## Saccharomyces cerevisiae ERG5 C-22 sterol desaturase ERG5 [P54781]

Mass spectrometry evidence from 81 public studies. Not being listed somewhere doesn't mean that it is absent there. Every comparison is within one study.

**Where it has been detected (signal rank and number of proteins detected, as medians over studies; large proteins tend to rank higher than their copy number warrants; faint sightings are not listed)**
cultured cells; rank 980 of 3300 (64 studies, middle half 750 to 1300)
colonies; rank 1100 of 2500 (1 study)

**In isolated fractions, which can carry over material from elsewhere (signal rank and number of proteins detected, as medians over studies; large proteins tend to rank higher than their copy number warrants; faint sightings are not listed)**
cultured cells, ER membranes, Rtn1 immunoisolation; rank 26 of 1600 (1 study)
cultured cells, carbonate-washed membranes; rank 140 of 2900 (1 study)
cultured cells, vacuolar membrane; rank 140 of 2600 (1 study)
cultured cells, ER membranes, Elo3 immunoisolation; rank 180 of 2100 (1 study)
cultured cells, 6,000 g pellet; rank 290 of 4000 (1 study)
cultured cells, vacuoles; rank 260 of 2100 (1 study)
cultured cells, 3,000 g pellet; rank 430 of 3900 (1 study)
cultured cells, 1,000 g pellet; rank 460 of 3900 (1 study)
cultured cells, 12,000 g pellet; rank 460 of 3600 (1 study)
cultured cells, nucleus; rank 460 of 3400 (2 studies, 240 to 680)
cultured cells, crude membranes; rank 510 of 3500 (1 study)
cultured cells, ribosomes; rank 390 of 1900 (1 study)
cultured cells, insoluble fraction; rank 550 of 3000 (2 studies, 270 to 820)
cultured cells, mitochondria; rank 620 of 3000 (3 studies, 260 to 960)
cultured cells, chromatin; rank 920 of 4000 (1 study)
cultured cells, 24,000 g pellet; rank 990 of 3400 (1 study)

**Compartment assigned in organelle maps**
endoplasmic reticulum; yeast cells

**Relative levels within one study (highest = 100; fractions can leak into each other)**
fractions of cultured cells: ER membranes, Rtn1 immunoisolation 100, carbonate-washed membranes 17, crude membranes 7, whole 3
fractions of cultured cells: 6,000 g pellet 100, 3,000 g pellet 85, 1,000 g pellet 72, 12,000 g pellet 50, down to 78,000 g pellet 1

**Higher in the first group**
Saccharomyces cerevisiae cells; 2 h recovery vs YPE growth, wild type: 1.8-fold (n=3)
Saccharomyces cerevisiae cells grown on synthetic minimal glucose medium for 24 h; PMR1 deletion vs wild type: 1.5-fold (n=3)

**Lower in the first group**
wild-type Saccharomyces cerevisiae cells grown in SCD medium; tunicamycin (4 h) vs untreated: 1.5-fold (n=4)
Saccharomyces cerevisiae cells in culture, treated with bortezomib; heat stress 37 °C for 30 min vs 25 °C, both with bortezomib: 1.5-fold (n=3)
Saccharomyces cerevisiae cells grown in synthetic complete glucose medium; ups1Δ vs wild type: 1.5-fold (n=4)
Saccharomyces cerevisiae BY4741 yeast cells; spe1 deletion vs wild type, both under 6 h nitrogen starvation: 1.5-fold (n=4)
Saccharomyces cerevisiae BY4741 cells; 2 h glycerol at 37°C vs glucose, wild type: 1.9-fold (n=4)
Saccharomyces cerevisiae W303-derived yeast cells; atg13 deletion vs wild type, both under nitrogen starvation: 1.5-fold (n=3)
clarified lysate of Saccharomyces cerevisiae BY4742 cells from log-phase culture; desiccated and rehydrated soluble fraction vs total lysate: 4.5-fold (n=3)
whole-cell homogenate of Saccharomyces cerevisiae (strain SSY122) cells grown in SCD medium; 8 mM DTT (2 h) vs untreated: 1.8-fold (n=3)
haploid Saccharomyces cerevisiae cells grown in SCD medium; prior heat shock vs no heat shock, 1 h glucose starvation: 1.7-fold (n=4)
haploid Saccharomyces cerevisiae cells grown in SCD medium; prior heat shock vs no heat shock, 20 h glucose starvation: 2.1-fold (n=4)

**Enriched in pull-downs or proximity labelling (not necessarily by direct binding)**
cobalt-affinity pull-downs from UV-irradiated Saccharomyces cerevisiae W303 cells; His-Hsc82 pull-down vs untagged strain pull-down: 3.5-fold (n=3)
anti-ALFA pull-downs from Saccharomyces cerevisiae cells; ALFA-tagged Lcb1 pull-down vs untagged control pull-down: 4-fold (n=3)
anti-ALFA pull-downs from Saccharomyces cerevisiae cells; ALFA-tagged Lcb1 lacking transmembrane helix 1 pull-down vs untagged control pull-down: 2.1-fold (n=3)
anti-GFP pull-downs from Saccharomyces cerevisiae cells expressing GFP, induced with galactose for 5 h; GFP-Mrp17 pull-down vs GFP alone: quantified only in GFP-Mrp17 (n=4)
pull-downs from Saccharomyces cerevisiae cell lysates; microcystin-LR beads (rapamycin-treated cells) vs empty beads: 2.9-fold (n=3)
pull-downs from Saccharomyces cerevisiae cell lysates; microcystin-LR beads (exponentially growing cells) vs empty beads: 2.9-fold (n=3)

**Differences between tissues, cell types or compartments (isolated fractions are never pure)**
Saccharomyces cerevisiae cells expressing Elo3 bait grown in SCD complete medium; Elo3-isolated ER membranes vs whole cell lysate: 22-fold higher (n=3)
Saccharomyces cerevisiae cells expressing Rtn1 bait grown in SCD complete medium; Rtn1-isolated ER membranes vs whole cell lysate: 15-fold higher (n=3)